yps (LD37574p) in Drosophila melanogaster

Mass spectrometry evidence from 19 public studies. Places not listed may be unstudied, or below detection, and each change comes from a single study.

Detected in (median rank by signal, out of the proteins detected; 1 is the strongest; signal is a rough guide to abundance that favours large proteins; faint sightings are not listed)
testis [no. 74 of 5700 (1 study)]
head [no. 840 of 5300 (3 studies, 740 to 1400)]
larva [no. 860 of 5100 (2 studies, 820 to 900)]
S2 cells (Drosophila melanogaster with Cricket paralysis virus) [no. 490 of 1400 (1 study)]
S2 cells [no. 490 of 1400 (1 study)]
whole body [no. 800 of 3100 (3 studies, 560 to 1200)]
flight muscle [no. 760 of 2200 (1 study)]
S2R+ cells [no. 1100 of 4200 (1 study)]
male accessory gland [no. 660 of 1500 (1 study)]
embryo [no. 710 of 1600 (1 study)]
female reproductive tract [no. 740 of 1700 (1 study)]
prepupa [no. 2300 of 6900 (1 study)]

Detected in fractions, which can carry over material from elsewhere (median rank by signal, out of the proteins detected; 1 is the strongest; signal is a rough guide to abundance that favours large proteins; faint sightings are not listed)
L2-4 cells, chromatin [no. 410 of 3400 (1 study)]
embryo, nucleus [no. 430 of 3600 (1 study)]
Kc167 cells, nucleus [no. 530 of 3600 (1 study)]
L2-4 cells, final pellet [no. 580 of 3300 (1 study)]
L2-4 cells, membranes [no. 660 of 3900 (1 study)]
S2 cells, lipid droplets [no. 690 of 4100 (1 study)]
L2-4 cells, cytoplasm [no. 630 of 3300 (1 study)]
brain, mitochondria [no. 580 of 2000 (1 study)]
L2-4 cells, soluble nuclear extract [no. 800 of 3800 (1 study)]

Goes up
salm knockdown vs wild type — indirect flight muscles of adult Drosophila melanogaster — 2x (n=2)
Fl(2)d knockdown vs lacZ control knockdown — Drosophila S2R+ cells — 1.7x (n=4)

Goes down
POLγ exonuclease-deficient mtDNA mutator vs tamas wild-type control — fat body of third instar Drosophila melanogaster larvae — 1.8x (n=4)

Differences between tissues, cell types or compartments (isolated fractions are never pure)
jump muscle vs flight muscle — Drosophila melanogaster — 2.6x higher (n=2)